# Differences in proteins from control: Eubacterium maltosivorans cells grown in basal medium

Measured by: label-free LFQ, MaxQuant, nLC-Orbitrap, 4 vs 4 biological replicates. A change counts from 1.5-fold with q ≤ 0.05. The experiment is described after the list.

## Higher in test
- QCT70179.1 – electron transfer flavoprotein subunit beta/FixA family protein  240×, 4/4 agree
- QCT73238.1 – nickel-dependent lactate racemase  160×, 4/4 agree
- QCT70180.1 – electron transfer flavoprotein subunit alpha  140×, 4/4 agree
- QCT70181.1 – FAD-binding oxidoreductase  72×, 4/4 agree
- QCT70774.1 – alpha/beta hydrolase  34×, 4/4 agree
- QCT70655.1 – class II fructose-bisphosphate aldolase  28×, 4/4 agree
- QCT72643.1 – Asp23/Gls24 family envelope stress response protein  13×, 4/4 agree
- QCT73695.1 – zinc transporter  11×, 4/4 agree
- QCT73258.1 – carbon-monoxide dehydrogenase catalytic subunit  11×, 4/4 agree
- QCT70648.1 – NAD(P)-dependent oxidoreductase  10×, 4/4 agree
- QCT69934.1 – cyclase family protein  9.9×, 4/4 agree
- QCT73398.1 – 4-hydroxybutyrate--acetyl-CoA CoA transferase  7.2×, 4/4 agree
- QCT73396.1 – 2-oxoglutarate oxidoreductase  6.5×, 4/4 agree
- QCT70138.1 – 4Fe-4S dicluster domain-containing protein  6.1×, 4/4 agree
- QCT73260.1 – CO dehydrogenase/CO-methylating acetyl-CoA synthase complex subunit beta  5.8×, 4/4 agree
- QCT72008.1 – methyltetrahydrofolate cobalamin methyltransferase  5.7×, 4/4 agree
- QCT73395.1 – 3-methyl-2-oxobutanoate dehydrogenase subunit VorB  5.2×, 4/4 agree
- QCT70654.1 – triose-phosphate isomerase  5.1×, 4/4 agree
- QCT73256.1 – acetyl-CoA synthase subunit gamma  5.1×, 4/4 agree
- QCT73255.1 – acetyl-CoA synthase subunit delta  4.6×, 4/4 agree
- QCT73397.1 – 2-oxoacid:ferredoxin oxidoreductase subunit gamma  4.6×, 4/4 agree
- QCT69802.1 – ribulokinase  4.5×, 4/4 agree
- QCT71246.1 – DUF1667 domain-containing protein  4.4×, 4/4 agree
- QCT71240.1 – dihydroxyacetone kinase subunit L  4×, 4/4 agree
- QCT71242.1 – glycerol kinase  3.9×, 4/4 agree
- QCT73392.1 – Glu/Leu/Phe/Val dehydrogenase  3.9×, 4/4 agree
- QCT71870.1 – rubrerythrin family protein  3.8×, 4/4 agree
- QCT70399.1 – V-type ATP synthase subunit F  3.6×, 2/2 agree
- QCT73391.1 – branched-chain amino acid transport system II carrier protein  3.5×, 4/4 agree
- QCT70142.1 – NADH-quinone oxidoreductase subunit NuoF  3.4×, 4/4 agree
- QCT73384.1 – fructose bisphosphate aldolase  3.1×, 4/4 agree
- QCT71244.1 – FAD/NAD(P)-binding oxidoreductase  3.1×, 4/4 agree
- QCT73394.1 – 4Fe-4S dicluster domain-containing protein  3.1×, 4/4 agree
- QCT72620.1 – electron transfer flavoprotein subunit beta/FixA family protein  2.9×, 4/4 agree
- QCT72988.1 – bifunctional metallophosphatase/5-nucleotidase  2.8×, 3/3 agree
- QCT72618.1 – 3-hydroxybutyryl-CoA dehydrogenase  2.8×, 4/4 agree
- QCT73393.1 – ATP-binding protein  2.8×, 4/4 agree
- QCT73257.1 – carbon monoxide dehydrogenase  2.7×, 4/4 agree
- QCT73239.1 – ABC transporter substrate-binding protein  2.6×, 4/4 agree
- QCT70394.1 – hypothetical protein CPZ25_003350  2.6×, 4/4 agree
- QCT70139.1 – aldehyde ferredoxin oxidoreductase  2.5×, 4/4 agree
- QCT72617.1 – enoyl-CoA hydratase  2.5×, 4/4 agree
- QCT72982.1 – NADH-quinone oxidoreductase subunit NuoE  2.5×, 4/4 agree
- QCT73081.1 – glutamate decarboxylase  2.4×, 4/4 agree
- QCT70397.1 – hypothetical protein CPZ25_003365  2.4×, 4/4 agree
- QCT71776.1 – propanediol dehydratase small subunit PduE  2.4×, 4/4 agree
- QCT72621.1 – electron transfer flavoprotein subunit alpha/FixB family protein  2.4×, 4/4 agree
- QCT73359.1 – 30S ribosomal protein S20  2.4×, 4/4 agree
- QCT72529.1 – ABC transporter substrate-binding protein  2.3×, 4/4 agree
- QCT72984.1 – (2Fe-2S) ferredoxin domain-containing protein  2.3×, 4/4 agree
- QCT71500.1 – septation regulator SpoVG  2.3×, 4/4 agree
- QCT71241.1 – dihydroxyacetone kinase subunit DhaK  2.2×, 4/4 agree
- QCT73259.1 – carbon monoxide dehydrogenase  2.2×, 4/4 agree
- QCT73591.1 – V-type ATP synthase subunit A  2.1×, 4/4 agree
- QCT72978.1 – anti-sigma regulatory factor  2.1×, 4/4 agree
- QCT71499.1 – bifunctional UDP-N-acetylglucosamine diphosphorylase/glucosamine-1-phosphate N-acetyltransferase GlmU  2×, 4/4 agree
- QCT72619.1 – acyl-CoA dehydrogenase  2×, 4/4 agree
- QCT70398.1 – hypothetical protein CPZ25_003370  1.9×, 4/4 agree
- QCT71603.1 – aconitate hydratase  1.9×, 4/4 agree
- QCT71492.1 – HU family DNA-binding protein  1.8×, 4/4 agree

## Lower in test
- QCT73571.1 – PTS glucose transporter subunit IIA  120×, 4/4 agree
- QCT71995.1 – bacteriocin  9.6×, 4/4 agree
- QCT72638.1 – zinc ABC transporter substrate-binding protein  7.4×, 4/4 agree
- QCT70391.1 – bifunctional glutamate N-acetyltransferase/amino-acid acetyltransferase ArgJ  6.2×, 3/3 agree
- QCT70016.1 – hypothetical protein CPZ25_001390  6×, 4/4 agree
- QCT72495.1 – PTS-dependent dihydroxyacetone kinase phosphotransferase subunit DhaM  5.2×, 4/4 agree
- QCT70006.1 – enoyl-[acyl-carrier-protein] reductase FabK  5.1×, 4/4 agree
- QCT70017.1 – ABC transporter ATP-binding protein  4.6×, 2/2 agree
- QCT72837.1 – triose-phosphate isomerase  4.6×, 4/4 agree
- QCT72838.1 – 2,3-bisphosphoglycerate-independent phosphoglycerate mutase  4.6×, 4/4 agree
- QCT70010.1 – beta-ketoacyl-[acyl-carrier-protein] synthase II  4.5×, 4/4 agree
- QCT72835.1 – type I glyceraldehyde-3-phosphate dehydrogenase  4.5×, 4/4 agree
- QCT71996.1 – ubiquinone biosynthesis protein COQ7  4.3×, 4/4 agree
- QCT72087.1 – phosphopyruvate hydratase  4.1×, 4/4 agree
- QCT70389.1 – argininosuccinate synthase  3.9×, 4/4 agree
- QCT73122.1 – Glu/Leu/Phe/Val dehydrogenase  3.8×, 4/4 agree
- QCT71362.1 – IMP dehydrogenase  3.8×, 4/4 agree
- QCT70079.1 – amino acid ABC transporter substrate-binding protein  3.7×, 4/4 agree
- QCT72866.1 – pyruvate carboxylase  3.5×, 4/4 agree
- QCT72856.1 – hypothetical protein CPZ25_016515  3.4×, 4/4 agree
- QCT70904.1 – 3-isopropylmalate dehydratase small subunit  3.3×, 4/4 agree
- QCT73670.1 – dihydroxyacetone kinase subunit DhaK  3.3×, 4/4 agree
- QCT71231.1 – 6-phosphofructokinase  3.2×, 4/4 agree
- QCT73569.1 – 4-hydroxy-tetrahydrodipicolinate synthase  3.2×, 4/4 agree
- QCT70664.1 – transcription termination/antitermination protein NusA  3.1×, 4/4 agree
- QCT69940.1 – isocitrate/isopropylmalate dehydrogenase family protein  3.1×, 4/4 agree
- QCT70001.1 – acetyl-CoA carboxylase biotin carboxyl carrier protein  2.9×, 2/2 agree
- QCT73570.1 – aspartate-semialdehyde dehydrogenase  2.9×, 3/3 agree
- QCT70907.1 – ketol-acid reductoisomerase  2.9×, 4/4 agree
- QCT70903.1 – 3-isopropylmalate dehydrogenase  2.9×, 4/4 agree
- QCT72836.1 – phosphoglycerate kinase  2.8×, 4/4 agree
- QCT72870.1 – 3-phosphoserine/phosphohydroxythreonine transaminase  2.7×, 4/4 agree
- QCT72628.1 – isoleucine--tRNA ligase  2.7×, 4/4 agree
- QCT73331.1 – glutamate--tRNA ligase  2.7×, 4/4 agree
- QCT71878.1 – glutamine synthetase type III  2.6×, 4/4 agree
- QCT72496.1 – dihydroxyacetone kinase subunit L  2.5×, 4/4 agree
- QCT72871.1 – 3-phosphoglycerate dehydrogenase  2.5×, 4/4 agree
- QCT72886.1 – GGGtGRT protein  2.4×, 4/4 agree
- QCT69827.1 – DegV family protein  2.4×, 4/4 agree
- QCT73618.1 – biosynthetic-type acetolactate synthase large subunit  2.4×, 3/3 agree
- QCT70009.1 – 3-oxoacyl-[acyl-carrier-protein] reductase  2.4×, 4/4 agree
- QCT72872.1 – DUF1015 domain-containing protein  2.4×, 4/4 agree
- QCT70905.1 – 3-isopropylmalate dehydratase large subunit  2.4×, 4/4 agree
- QCT70671.1 – ATP-dependent protease ATPase subunit HslU  2.3×, 4/4 agree
- QCT72887.1 – hypothetical protein CPZ25_016670  2.2×, 4/4 agree
- QCT71230.1 – pyruvate kinase  2.2×, 4/4 agree
- QCT71848.1 – FAA hydrolase family protein  2.1×, 4/4 agree
- QCT71323.1 – phosphoribosylformylglycinamidine synthase  2×, 4/4 agree
- QCT71302.1 – ABC transporter substrate-binding protein  1.9×, 4/4 agree
- QCT71317.1 – bifunctional phosphoribosylaminoimidazolecarboxamide formyltransferase/IMP cyclohydrolase PurH  1.8×, 4/4 agree

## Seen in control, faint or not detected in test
- QCT70920.1 – DUF1490 domain-containing protein  4/4 replicates
- QCT72447.1 – peroxiredoxin  4/4 replicates
- QCT70917.1 – flavodoxin  4/4 replicates
- QCT72231.1 – pyridoxal 5-phosphate synthase lyase subunit PdxS  4/4 replicates
- QCT72448.1 – FAD-binding protein  4/4 replicates
- QCT70919.1 – ferrous iron transport protein A  4/4 replicates
- QCT70280.1 – cyclase family protein  4/4 replicates
- QCT73052.1 – ABC transporter ATP-binding protein  4/4 replicates
- QCT73051.1 – ABC transporter ATP-binding protein  4/4 replicates

The comparison: lactate with acetate vs glucose as growth substrate. Eubacterium maltosivorans is a human intestinal acetogen that can also produce butyrate. Cells grown on 20 mM lactate supplemented with 15 mM acetate were compared with cells grown on 20 mM glucose, both harvested at late exponential phase. The aim was to find proteins involved in lactate use. Lactate metabolism in acetogens typically uses a lactate racemase and a flavin-based, electron-bifurcating lactate dehydrogenase, and it draws heavily on the Wood–Ljungdahl pathway to recycle reducing equivalents.

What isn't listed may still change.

Lactate racemase, the two electron transfer flavoprotein subunits and an FAD-binding oxidoreductase are among the largest increases on lactate, together with subunits of CO dehydrogenase and acetyl-CoA synthase and a methyltetrahydrofolate methyltransferase. On glucose the PTS glucose transporter, glycolytic enzymes such as glyceraldehyde-3-phosphate dehydrogenase, phosphofructokinase and enolase, and fatty acid synthesis enzymes are higher. Two triose-phosphate isomerase paralogs move in opposite directions. The lactate medium also contained acetate, so some differences may reflect acetate rather than lactate.